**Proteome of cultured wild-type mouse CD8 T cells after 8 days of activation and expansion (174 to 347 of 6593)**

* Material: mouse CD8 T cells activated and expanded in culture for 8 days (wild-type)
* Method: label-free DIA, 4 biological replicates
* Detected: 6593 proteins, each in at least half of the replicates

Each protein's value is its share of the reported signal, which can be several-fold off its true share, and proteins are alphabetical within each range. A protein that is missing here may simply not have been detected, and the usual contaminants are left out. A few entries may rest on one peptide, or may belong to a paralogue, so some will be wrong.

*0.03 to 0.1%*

| symbol | name |
| --- | --- |
| Abracl | Costars family protein ABRACL |
| Aco2 | Aconitate hydratase, mitochondrial |
| Actn4/Actn1 | Alpha-actinin-4 |
| Actr3 | Actin-related protein 3 |
| Ahcy | Adenosylhomocysteinase |
| Alyref | THO complex subunit 4 |
| Anp32b | Acidic leucine-rich nuclear phosphoprotein 32 family member B |
| Anxa2 | Annexin A2 |
| Arf3/Arf1 | ADP-ribosylation factor 3 |
| Arhgdib | Rho GDP-dissociation inhibitor 2 |
| Arpc1b | Actin-related protein 2/3 complex subunit 1B |
| Arpc2 | Actin-related protein 2/3 complex subunit 2 |
| Arpc5 | Actin-related protein 2/3 complex subunit 5 |
| Atp5f1d | ATP synthase F(1) complex subunit delta, mitochondrial |
| Atp5po | ATP synthase peripheral stalk subunit OSCP, mitochondrial |
| Calr | Calreticulin |
| Canx | Calnexin |
| Cap1 | Adenylyl cyclase-associated protein 1 |
| Capza1 | F-actin-capping protein subunit alpha-1 |
| Capzb | F-actin-capping protein subunit beta |
| Cbx3 | Chromobox protein homolog 3 |
| Ccdc71 | Coiled-coil domain-containing protein 71 |
| Cct2 | T-complex protein 1 subunit beta |
| Cct3 | T-complex protein 1 subunit gamma |
| Cct4 | T-complex protein 1 subunit delta |
| Cct6a | T-complex protein 1 subunit zeta |
| Cct7 | T-complex protein 1 subunit eta |
| Cdc42 | Cell division control protein 42 homolog |
| Cdk1/Cdk4/Cdk5/… | Cyclin-dependent kinase 1 |
| Cndp2 | Cytosolic non-specific dipeptidase |
| Coq6 | Ubiquinone biosynthesis monooxygenase COQ6, mitochondrial |
| Cox4i1 | Cytochrome c oxidase subunit 4 isoform 1, mitochondrial |
| Cox5b | Cytochrome c oxidase subunit 5B, mitochondrial |
| Cox6c | Cytochrome c oxidase subunit 6C |
| Cs | Citrate synthase, mitochondrial |
| Ctsd | Cathepsin D |
| Dbi | Acyl-CoA-binding protein |
| Ddx21 | Nucleolar RNA helicase 2 |
| Ddx5 | Probable ATP-dependent RNA helicase DDX5 |
| Dpysl2 | Dihydropyrimidinase-related protein 2 |
| Eef1b | Elongation factor 1-beta |
| Eef1d | Elongation factor 1-delta |
| Eef1g | Elongation factor 1-gamma |
| Eif2s1 | Eukaryotic translation initiation factor 2 subunit 1 |
| Eif2s3x/Eif2s3y | Eukaryotic translation initiation factor 2 subunit 3, X-linked |
| Elavl1 | ELAV-like protein 1 |
| Fau | Ubiquitin-like FUBI-ribosomal protein eS30 fusion protein |
| Fbl | rRNA 2'-O-methyltransferase fibrillarin |
| Fkbp1a | Peptidyl-prolyl cis-trans isomerase FKBP1A |
| Ftl1 | Ferritin light chain 1 |
| Fus | RNA-binding protein FUS |
| Gdi1/Gdi2 | Rab GDP dissociation inhibitor alpha |
| Gemin5 | Gem-associated protein 5 |
| Gnai2 | Guanine nucleotide-binding protein G(i) subunit alpha-2 |
| Got2 | Aspartate aminotransferase, mitochondrial |
| Gpi | Glucose-6-phosphate isomerase |
| Gstp1 | Glutathione S-transferase P 1 |
| Gzma | Granzyme A |
| H2-Q10/H2-D1/H2-K1/… | H-2 class I histocompatibility antigen, Q10 alpha chain |
| H2-Q7/H2-Q8 | H-2 class I histocompatibility antigen, Q7 alpha chain |
| H2ac21 | Histone H2A type 2-B |
| Has1 | Hyaluronan synthase 1 |
| Hnrnpa1 | Heterogeneous nuclear ribonucleoprotein A1 |
| Hnrnpc | Heterogeneous nuclear ribonucleoproteins C1/C2 |
| Hnrnpl | Heterogeneous nuclear ribonucleoprotein L |
| Hnrnpm | Heterogeneous nuclear ribonucleoprotein M |
| Hprt1 | Hypoxanthine-guanine phosphoribosyltransferase |
| Hspa9 | Stress-70 protein, mitochondrial |
| Ifitm2/Ifitm3 | Interferon-induced transmembrane protein 2 |
| Impdh2 | Inosine-5'-monophosphate dehydrogenase 2 |
| Kpnb1 | Importin subunit beta-1 |
| Lbr | Delta(14)-sterol reductase LBR |
| Lck/Hck/Fgr/… | Proto-oncogene tyrosine-protein kinase LCK |
| Lgals3 | Galectin-3 |
| Lmnb2 | Lamin-B2 |
| Lsp1 | Lymphocyte-specific protein 1 |
| Mcm3 | DNA replication licensing factor MCM3 |
| Mcm5 | DNA replication licensing factor MCM5 |
| Mcm7 | DNA replication licensing factor MCM7 |
| Msn | Moesin |
| Myh14/Myh9 | Myosin-14 |
| Myl12b | Myosin regulatory light chain 12B |
| Nasp | Nuclear autoantigenic sperm protein |
| Nme2 | Nucleoside diphosphate kinase B |
| Nucks1 | Nuclear ubiquitous casein and cyclin-dependent kinase substrate 1 |
| Pabpc1 | Polyadenylate-binding protein 1 |
| Park7 | Parkinson disease protein 7 homolog |
| Pcbp1 | Poly(rC)-binding protein 1 |
| Pcbp3/Pcbp4/Pcbp1/… | Poly(rC)-binding protein 3 |
| Pgam1 | Phosphoglycerate mutase 1 |
| Phb1 | Prohibitin 1 |
| Phb2 | Prohibitin-2 |
| Phgdh | D-3-phosphoglycerate dehydrogenase |
| Prdx6 | Peroxiredoxin-6 |
| Prune2 | Protein prune homolog 2 |
| Psap | Prosaposin |
| Psma2 | Proteasome subunit alpha type-2 |
| Psma4 | Proteasome subunit alpha type-4 |
| Psma6 | Proteasome subunit alpha type-6 |
| Psma7 | Proteasome subunit alpha type-7 |
| Psmb10 | Proteasome subunit beta type-10 |
| Psmb4 | Proteasome subunit beta type-4 |
| Psmc4/Psmc1/Psmc5 | 26S proteasome regulatory subunit 6B |
| Psme1 | Proteasome activator complex subunit 1 |
| Psme2 | Proteasome activator complex subunit 2 |
| Ptbp1 | Polypyrimidine tract-binding protein 1 |
| Ptbp2 | Polypyrimidine tract-binding protein 2 |
| Ptprcap | Protein tyrosine phosphatase receptor type C-associated protein |
| Rab11b/Rab11a | Ras-related protein Rab-11B |
| Rab3d/Rab8a/Rab10/… | Ras-related protein Rab-3D |
| Ranbp1 | Ran-specific GTPase-activating protein |
| Rbmxl1/Rbmx | RNA binding motif protein, X-linked-like-1 |
| Rcc2 | Protein RCC2 |
| Rpl10 | Large ribosomal subunit protein uL16 |
| Rpl17 | Large ribosomal subunit protein uL22 |
| Rpl18a | Large ribosomal subunit protein eL20 |
| Rpl21 | Large ribosomal subunit protein eL21 |
| Rpl32 | Large ribosomal subunit protein eL32 |
| Rpl34 | Large ribosomal subunit protein eL34 |
| Rpl35 | Large ribosomal subunit protein uL29 |
| Rpl36 | Large ribosomal subunit protein eL36 |
| Rpl39 | Large ribosomal subunit protein eL39 |
| Rpl5 | Large ribosomal subunit protein uL18 |
| Rplp0 | Large ribosomal subunit protein uL10 |
| Rpn1 | Dolichyl-diphosphooligosaccharide--protein glycosyltransferase subunit 1 |
| Rps12 | Small ribosomal subunit protein eS12 |
| Rps15 | Small ribosomal subunit protein uS19 |
| Rps16 | Small ribosomal subunit protein uS9 |
| Rps19 | Small ribosomal subunit protein eS19 |
| Rps20 | Small ribosomal subunit protein uS10 |
| Rps21 | Small ribosomal subunit protein eS21 |
| Rps23 | Small ribosomal subunit protein uS12 |
| Rps27/Rps27l | Small ribosomal subunit protein eS27 |
| Rps28 | Small ribosomal subunit protein eS28 |
| Rps5 | Small ribosomal subunit protein uS7 |
| S100a4 | Protein S100-A4 |
| Samhd1 | Deoxynucleoside triphosphate triphosphohydrolase SAMHD1 |
| Septin7 | Septin-7 |
| Serbp1 | SERPINE1 mRNA-binding protein 1 |
| Shmt2 | Serine hydroxymethyltransferase, mitochondrial |
| Slc25a3 | Solute carrier family 25 member 3 |
| Slc39a8 | Metal cation symporter ZIP8 |
| Snrpb | Small nuclear ribonucleoprotein-associated protein B |
| Snrpd1 | Small nuclear ribonucleoprotein Sm D1 |
| Snrpg | Small nuclear ribonucleoprotein G |
| Snx6 | Sorting nexin-6 |
| Sp100 | Nuclear autoantigen Sp-100 |
| Sri | Sorcin |
| Srsf1 | Serine/arginine-rich splicing factor 1 |
| Srsf5/Srsf6/Srsf4 | Serine/arginine-rich splicing factor 5 |
| Ssb | Lupus La protein homolog |
| Stat1 | Signal transducer and activator of transcription 1 |
| Stip1 | Stress-induced-phosphoprotein 1 |
| Sub1 | Activated RNA polymerase II transcriptional coactivator p15 |
| Sumo2/Sumo3 | Small ubiquitin-related modifier 2 |
| Syncrip | Heterogeneous nuclear ribonucleoprotein Q |
| Tapbp | Tapasin |
| Tcp1 | T-complex protein 1 subunit alpha |
| Timm50 | Mitochondrial import inner membrane translocase subunit TIM50 |
| Tmpo | Lamina-associated polypeptide 2, isoforms beta/delta/epsilon/gamma |
| Tmsb10 | Thymosin beta-10 |
| Top2a/Top2b | DNA topoisomerase 2-alpha |
| U2af1 | Splicing factor U2AF 35 kDa subunit |
| Uba1 | Ubiquitin-like modifier-activating enzyme 1 |
| Ube2i | SUMO-conjugating enzyme UBC9 |
| Ube2n | Ubiquitin-conjugating enzyme E2 N |
| Ube2v1/Ube2v2 | Ubiquitin-conjugating enzyme E2 variant 1 |
| Vcp | Transitional endoplasmic reticulum ATPase |
| Vdac2 | Non-selective voltage-gated ion channel VDAC2 |
| Wdr1 | WD repeat-containing protein 1 |
| Ywhab | 14-3-3 protein beta/alpha |
| Ywhae | 14-3-3 protein epsilon |
| Ywhah | 14-3-3 protein eta |
| Ywhaq | 14-3-3 protein theta |